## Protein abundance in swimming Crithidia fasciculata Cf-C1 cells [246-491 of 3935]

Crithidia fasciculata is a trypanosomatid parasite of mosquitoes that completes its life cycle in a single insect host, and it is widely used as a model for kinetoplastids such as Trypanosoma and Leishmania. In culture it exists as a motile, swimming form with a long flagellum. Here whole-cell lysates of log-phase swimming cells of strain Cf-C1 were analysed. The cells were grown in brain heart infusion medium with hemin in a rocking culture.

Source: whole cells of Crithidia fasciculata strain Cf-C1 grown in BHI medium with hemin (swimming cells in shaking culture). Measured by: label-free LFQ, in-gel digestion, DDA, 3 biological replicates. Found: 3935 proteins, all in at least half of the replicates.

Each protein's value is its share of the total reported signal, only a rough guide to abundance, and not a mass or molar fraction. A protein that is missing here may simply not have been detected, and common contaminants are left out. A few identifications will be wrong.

symbol	protein	amount (%)
CFAC1_170024400	Tetratricopeptide repeat, putative	0.1
CFAC1_100021500	ADF/Cofilin	0.1
CFAC1_220039800	leucyl-tRNA synthetase, putative	0.099
CFAC1_160021100	hypothetical protein, conserved	0.097
CFAC1_170008000	metallo-peptidase, Clan MG, Family M24	0.097
CFAC1_260009500	mitochondrial processing peptidase alpha subunit, putative	0.095
CFAC1_180025600	serine-threonine dehydratase, putative	0.095
CFAC1_060016400	ecotin, putative	0.094
CFAC1_070005000	eukaryotic initiation factor 2a, putative	0.094
CFAC1_010013300	alanine aminotransferase	0.094
CFAC1_280042700	glycyl tRNA synthetase, putative	0.093
CFAC1_090005500	hypothetical protein, conserved	0.093
CFAC1_090021300	translation initiation factor, putative	0.093
CFAC1_040012650	glycerol-3-phosphate dehydrogenase	0.093
CFAC1_230048700	ribokinase, putative	0.092
CFAC1_300081100	glycerol kinase, glycosomal, putative	0.091
CFAC1_240008000	hypothetical protein, conserved	0.091
CFAC1_280058200	aldehyde dehydrogenase, putative	0.091
CFAC1_270011600	cytoskeleton-associated protein CAP5.5, putative	0.09
CFAC1_280039500	cysteine synthase	0.089
CFAC1_290020800	heat shock 70-related protein 1, mitochondrial precursor, putative	0.089
CFAC1_240028000	60S ribosomal protein L30	0.089
CFAC1_300057800	leucine-rich repeat protein, putative	0.087
CFAC1_280041800	basic transcription factor 3a, putative	0.087
CFAC1_220012900	Scd6-like Sm domain containing protein, putative	0.087
CFAC1_170019400	4-coumarate:coa ligase-like protein	0.086
CFAC1_210027200	ATP-dependent Clp protease subunit, heat shock protein 78 (HSP78), putative	0.086
CFAC1_290054700	hypothetical protein	0.085
CFAC1_250031000	chaperonin HSP60, mitochondrial precursor, putative	0.084
CFAC1_250051100	transketolase	0.084
CFAC1_210029700	heat shock protein DNAJ, putative	0.084
CFAC1_170015500	Aldo/keto reductase family, putative	0.084
CFAC1_210043900	40S ribosomal protein S13, putative	0.083
CFAC1_260062100	ribosomal protein L15, putative	0.083
CFAC1_120017300	flagellar calcium-binding protein, putative	0.083
CFAC1_260056300	valyl-tRNA synthetase, putative	0.083
CFAC1_190016000	Mannitol dehydrogenase Rossmann domain/Mannitol dehydrogenase C-terminal domain containing protein, putative	0.082
CFAC1_250035800	sterol 24-c-methyltransferase, putative	0.082
CFAC1_270062900	hypothetical protein	0.082
CFAC1_300072400	aminopeptidase P, putative	0.081
CFAC1_240036500	protein kinase, putative	0.081
CFAC1_300087300	Peroxisomal biogenesis factor 11 (PEX11), putative	0.08
CFAC1_150007000	GDP-mannose pyrophosphorylase	0.08
CFAC1_290070300	Thiamine pyrophosphate enzyme, N-terminal TPP binding domain/Thiamine pyrophosphate enzyme, central domain/Thiamine pyro	0.079
CFAC1_150026500	T-complex protein 1, gamma subunit, putative	0.079
CFAC1_300061400	60S ribosomal protein L26, putative	0.079
CFAC1_200025300	40S ribosomal protein S15A, putative	0.079
CFAC1_240047200	nucleolar RNA binding protein, putative	0.079
CFAC1_190036500	cytochrome-b5 reductase, putative	0.079
CFAC1_130024300	RNA helicase, putative	0.077
CFAC1_240047800	glutaminyl-tRNA synthetase, putative	0.077
CFAC1_110028500	glutathione-S-transferase/glutaredoxin, putative	0.077
CFAC1_300036700	unspecified product	0.077
CFAC1_050010400	beta eliminating lyase,putative	0.077
CFAC1_160017900	cytochrome c oxidase subunit V, putative	0.077
CFAC1_200008700	iron superoxide dismutase	0.077
CFAC1_260016100	Iron-binding zinc finger CDGSH type, putative	0.077
CFAC1_250023200	Transitional endoplasmic reticulum ATPase, putative	0.076
CFAC1_230037000	arginyl-tRNA synthetase, putative	0.075
CFAC1_050017400	ubiquitin-fusion protein	0.075
CFAC1_260026300	co-chaperone GrpE, putative	0.075
CFAC1_160025400	hypothetical protein, conserved	0.074
CFAC1_240014900	NADH-cytochrome b5 reductase, putative	0.074
CFAC1_250013300	ubiquitin/ribosomal protein S27a, putative	0.074
CFAC1_100018800	heat shock protein 90, putative	0.074
CFAC1_250009200	eukaryotic translation initiation factor 3 subunit L, putative	0.074
CFAC1_260057000	ribosomal protein S26, putative	0.074
CFAC1_230017000	hypothetical protein, conserved	0.073
CFAC1_200024800	paraflagellar rod protein 2C	0.073
CFAC1_260055900	RNA-binding protein 42 (RNA-binding motif protein 42), putative	0.073
CFAC1_250043900	translationally controlled tumor protein (TCTP), putative	0.073
CFAC1_230020600	cyclophilin 4, putative	0.073
CFAC1_100017200	hypothetical protein, conserved	0.073
CFAC1_280063200	isoleucyl-tRNA synthetase, putative	0.072
CFAC1_050019200	hypothetical protein, conserved	0.072
CFAC1_300048900	myosin XXI	0.072
CFAC1_130027100	60S ribosomal protein L32	0.072
CFAC1_290036000	hypothetical protein	0.071
CFAC1_210005500	60S ribosomal protein L17, putative	0.071
CFAC1_230013900	phosphopantothenate--cysteine ligase, putative	0.071
CFAC1_080006600	cytochrome c1, heme protein, mitochondrial precursor, putative	0.071
CFAC1_090012800	Acyl CoA binding protein, putative	0.071
CFAC1_200029900	GTP-binding protein, putative	0.071
CFAC1_240035900	casein kinase, putative	0.071
CFAC1_260057500	glutamyl-tRNA synthetase, putative	0.07
CFAC1_220046400	60S ribosomal protein L44, putative	0.07
CFAC1_170014100	Aldo/keto reductase family, putative	0.07
CFAC1_040017100	FKBP-type peptidyl-prolyl cis-trans isomerase, putative	0.07
CFAC1_110015200	fatty acid elongase, putative	0.07
CFAC1_130027600	centromere/microtubule binding protein cbf5, putative	0.07
CFAC1_290031700	eukaryotic translation initiation factor 5, putative	0.069
CFAC1_150006300	peroxidoxin	0.069
CFAC1_240014500	hypothetical protein, conserved	0.069
CFAC1_010006200	ribonuclease mar1	0.069
CFAC1_280041600	40S ribosomal protein S27-1, putative	0.068
CFAC1_230037800	T-complex protein 1, beta subunit, putative	0.068
CFAC1_240026600	Ubiquinol-cytochrome C reductase complex 14kD subunit, putative	0.068
CFAC1_020017600	metallo-peptidase, Clan M-, Family M49	0.068
CFAC1_190026900	phosphomannose isomerase	0.068
CFAC1_220037400	mitochondrial processing peptidase alpha subunit, putative	0.068
CFAC1_290005900	pyridoxal phosphate containing glycine decarboxylase, putative	0.068
CFAC1_270056300	hypothetical protein	0.067
CFAC1_180015300	N-ethylmaleimide-sensitive factor, putative	0.067
CFAC1_270006800	Zinc finger C-x8-C-x5-C-x3-H type (and similar), putative	0.067
CFAC1_300080900	ubiquitin-activating enzyme E1, putative	0.067
CFAC1_300055100	glucosamine-6-phosphate isomerase, putative	0.067
CFAC1_020023900	stress-induced protein sti1	0.066
CFAC1_120017700	sucrose-phosphate synthase-like protein	0.066
CFAC1_070013600	40S ribosomal protein S21, putative	0.066
CFAC1_230041800	isovaleryl-coA dehydrogenase, putative	0.066
CFAC1_230047500	Calpain family cysteine protease/Calpain large subunit, domain III, putative	0.065
CFAC1_010016100	NADH:flavin oxidoreductase/NADH oxidase, putative	0.065
CFAC1_120013200	orotidine-5-phosphate decarboxylase/orotate phosphoribosyltransferase, putative	0.065
CFAC1_240011300	40S ribosomal protein S15, putative	0.065
CFAC1_300032900	X-pro, dipeptidyl-peptidase,serine peptidase, Clan SC, family S15, putative	0.065
CFAC1_250045900	succinate dehydrogenase flavoprotein, putative	0.065
CFAC1_110019400	tc40 antigen-like	0.065
CFAC1_200019600	ATP-dependent Clp protease subunit, heat shock protein 78 (HSP78), putative	0.064
CFAC1_260053600	aldehyde dehydrogenase, putative	0.064
CFAC1_040012600	NAD-dependent glycerol-3-phosphate dehydrogenase N-terminus/NAD-dependent glycerol-3-phosphate dehydrogenase C-terminus,	0.064
CFAC1_280071200	glucose transporter 3	0.063
CFAC1_270051700	3,2-trans-enoyl-CoA isomerase, mitochondrial precursor, putative	0.063
CFAC1_230028800	hypothetical protein, conserved	0.063
CFAC1_070017000	hypothetical protein, conserved	0.063
CFAC1_290063400	aldose 1-epimerase-like protein	0.063
CFAC1_300101700	polyadenylate-binding protein 1	0.063
CFAC1_280077500	prolyl oligopeptidase, putative	0.063
CFAC1_190019100	Staphylococcal nuclease homologue/Tudor domain containing protein, putative	0.062
CFAC1_280038400	2-oxoglutarate dehydrogenase subunit, putative	0.062
CFAC1_280033400	fibrillarin	0.062
CFAC1_120017200	flagellar calcium-binding protein, putative	0.062
CFAC1_110027100	inositol-3-phosphate synthase	0.062
CFAC1_210041000	hypothetical protein, conserved	0.062
CFAC1_200027300	fumarate hydratase, putative	0.061
CFAC1_300054900	chaperonin alpha subunit, putative	0.061
CFAC1_300089100	T-complex protein 1, eta subunit, putative	0.061
CFAC1_290027500	short chain dehydrogenase, putative	0.061
CFAC1_220040800	adenylosuccinate synthetase, putative	0.061
CFAC1_030016900	nascent polypeptide associated complex subunit- like protein, copy 1	0.061
CFAC1_280033800	ATP synthase, putative	0.061
CFAC1_300099000	cyclophilin 40	0.06
CFAC1_140009200	glycogen synthase kinase 3, putative	0.06
CFAC1_210025300	inosine-5-monophosphate dehydrogenase	0.06
CFAC1_300036200	glycoprotein 96-92, putative	0.06
CFAC1_290029300	mitochondrial malate dehydrogenase	0.06
CFAC1_220043700	Alcohol dehydrogenase GroES-like domain/Zinc-binding dehydrogenase, putative	0.059
CFAC1_220007900	poly(A)-binding protein 3	0.059
CFAC1_190019700	chaperonin containing t-complex protein, putative	0.059
CFAC1_090012700	hypothetical protein, conserved	0.059
CFAC1_230049800	methylmalonyl-coenzyme a mutase, putative	0.059
CFAC1_250007300	stress-inducible protein STI1 homolog	0.059
CFAC1_280013800	d-xylulose reductase, putative	0.059
CFAC1_090017300	Mak10 subunit, NatC N(alpha)-terminal acetyltransferase, putative	0.059
CFAC1_220031000	protein kinase A regulatory subunit, putative	0.059
CFAC1_290064400	amidinotransferase, putative	0.058
CFAC1_190010700	prostaglandin f synthase, putative	0.058
CFAC1_040017400	small GTP-binding protein Rab11, putative	0.057
CFAC1_220043500	Penicillin amidase, putative	0.057
CFAC1_080014600	hypothetical protein, conserved	0.057
CFAC1_230042500	2-oxoglutarate dehydrogenase subunit, putative	0.057
CFAC1_270024200	N-acyl-L-amino acid amidohydrolase, putative	0.057
CFAC1_130017500	T-complex protein 1, delta subunit, putative	0.056
CFAC1_130027000	cytochrome c oxidase subunit VI, putative	0.056
CFAC1_260006100	hypothetical protein, conserved	0.056
CFAC1_170008300	Multiprotein-bridging factor 1, putative	0.056
CFAC1_110015600	fatty acid elongase, putative	0.056
CFAC1_250034900	glyceraldehyde 3-phosphate dehydrogenase, cytosolic, putative	0.056
CFAC1_300059600	rieske iron-sulfur protein, mitochondrial precursor, putative	0.056
CFAC1_300076500	acyl-CoA dehydrogenase, putative	0.056
CFAC1_220046500	pyrroline-5-carboxylate reductase	0.056
CFAC1_300008200	glycerol-3-phosphate dehydrogenase (FAD-dependent), mitochondrial	0.055
CFAC1_300020200	Arginase family, putative	0.055
CFAC1_240027000	hypothetical protein, conserved	0.055
CFAC1_210033700	branched-chain amino acid aminotransferase, putative	0.055
CFAC1_220008400	electron transfer flavoprotein, putative	0.054
CFAC1_290027200	thimet oligopeptidase, putative	0.054
CFAC1_070018100	sterol 14-alpha-demethylase, putative	0.054
CFAC1_040012700	pfkB family carbohydrate kinase, putative	0.054
CFAC1_230008900	serine/threonine-protein kinase, putative	0.054
CFAC1_270059800	calreticulin, putative	0.054
CFAC1_300016900	P27 protein, putative	0.054
CFAC1_160026800	60S ribosomal protein L35, putative	0.054
CFAC1_110019800	hypothetical protein, conserved	0.053
CFAC1_090008300	cystathionine beta-synthase	0.053
CFAC1_260012100	dihydrolipoamide acetyltransferase precursorlike protein	0.052
CFAC1_260012000	la RNA binding protein, putative	0.052
CFAC1_220032900	Alba, putative	0.052
CFAC1_220013400	hypothetical protein, conserved	0.052
CFAC1_090011300	Phenazine biosynthesis-like protein, putative	0.052
CFAC1_260028500	adenosine kinase, putative	0.052
CFAC1_040007800	mitogen-activated protein kinase, putative	0.051
CFAC1_280017400	2,4-dienoyl-coa reductase fadh1, putative	0.05
CFAC1_230045500	hypothetical protein, conserved	0.05
CFAC1_210025200	WD domain, G-beta repeat, putative	0.05
CFAC1_280080200	eukaryotic translation initiation factor 3 subunit 8, putative	0.05
CFAC1_300098700	lipoic acid containing carrier protein, putative	0.05
CFAC1_150019300	mitochondrial RNA binding protein, putative	0.05
CFAC1_260028300	surface protein amastin, putative	0.05
CFAC1_050021000	eukaryotic translation initiation factor 2 subunit, putative	0.05
CFAC1_080009200	acetylornithine deacetylase-like protein	0.049
CFAC1_130022700	2-oxoisovalerate dehydrogenase alpha subunit, putative	0.049
CFAC1_300095200	hypothetical protein, conserved	0.049
CFAC1_150017600	hypothetical protein, conserved	0.049
CFAC1_250009300	xylulokinase, putative	0.048
CFAC1_290052300	asparaginyl-tRNA synthetase, putative	0.048
CFAC1_210032900	RNA-binding protein, putative	0.048
CFAC1_140022400	Mitochondrial carrier protein, putative	0.048
CFAC1_190015200	hypothetical protein, conserved	0.048
CFAC1_260055300	eukaryotic translation initiation factor 3 subunit 7-like protein	0.048
CFAC1_240023000	i/6 autoantigen-like protein	0.047
CFAC1_300102300	60S ribosomal protein L37	0.047
CFAC1_230047300	Calpain family cysteine protease/Calpain large subunit, domain III, putative	0.047
CFAC1_250036000	lactate/malate dehydrogenase, NAD binding domain/lactate/malate dehydrogenase, alpha/beta C-terminal domain containing p	0.047
CFAC1_280030600	40S ribosomal protein S24e	0.047
CFAC1_090016100	META domain containing protein	0.047
CFAC1_300035800	hypothetical protein, conserved	0.047
CFAC1_220042800	hypothetical protein, conserved	0.047
CFAC1_300083300	60S ribosomal subunit protein L31, putative	0.047
CFAC1_280079400	T-complex protein 1, theta subunit, putative	0.047
CFAC1_070008900	DEAD/DEAH box helicase, putative	0.047
CFAC1_030021400	Fructose-1-6-bisphosphatase, putative	0.047
CFAC1_010008200	cysteinyl-tRNA synthetase, putative	0.047
CFAC1_170007400	fibrillarin, putative	0.047
CFAC1_030012300	Tetratricopeptide repeat, putative	0.047
CFAC1_260050100	formate--tetrahydrofolate ligase	0.046
CFAC1_280015900	sterol C-24 reductase, putative	0.046
CFAC1_250047800	inhibitor of cysteine peptidase	0.046
CFAC1_130011900	Domain of unknown function (DUF3819)/CCR4-Not complex component, Not1, putative	0.046
CFAC1_240042500	succinate dehydrogenase, putative	0.046
CFAC1_200020000	carnitine/choline acetyltransferase, putative	0.045
CFAC1_200033600	serine/threonine-protein kinase, putative	0.045
CFAC1_300096200	CS domain containing protein, putative	0.045
CFAC1_260010400	hypothetical protein, conserved	0.045
CFAC1_220023700	GTP-binding protein, putative	0.045
CFAC1_280048200	trypanothione synthetase-like protein	0.045
CFAC1_100013700	hypothetical protein, conserved	0.045
CFAC1_180029400	deoxyribose-phosphate aldolase, putative	0.044
CFAC1_210039000	hypothetical protein, conserved	0.044
CFAC1_160021400	hypothetical protein, conserved	0.044
CFAC1_260051600	small glutamine-rich tetratricopeptide repeat protein, putative	0.044
CFAC1_180026900	dihydrofolate reductase-thymidylate synthase	0.044
CFAC1_210045500	hypothetical protein, conserved	0.044
CFAC1_280074000	histidine secretory acid phosphatase, putative	0.044
CFAC1_210030500	GTP binding protein, putative	0.044
CFAC1_170031400	N-acyl-L-amino acid amidohydrolase, putative	0.043
CFAC1_280068400	COG (conserved oligomeric Golgi) complex component, COG2/Domain of unknown function (DUF3510), putative	0.043